# Androsterone

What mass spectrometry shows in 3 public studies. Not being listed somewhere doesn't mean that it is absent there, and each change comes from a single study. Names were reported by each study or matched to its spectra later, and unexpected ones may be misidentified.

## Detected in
* blood plasma (Mus musculus)	2 studies
* cecal contents (Mus musculus with Bacteroides thetaiotaomicron)	1 study
* cecal contents (Mus musculus with Clostridium sporogenes)	1 study
* cecal contents (Mus musculus with Anaerostipes sp.)	1 study
* cecal contents (Mus musculus with Citrobacter portucalensis)	1 study
* feces (Mus musculus with Bacteroides thetaiotaomicron)	1 study
* feces (Mus musculus with Clostridium sporogenes)	1 study
* feces (Mus musculus with Anaerostipes sp.)	1 study
* feces (Mus musculus with Citrobacter portucalensis)	1 study
* blood serum (Mus musculus with Citrobacter portucalensis)	1 study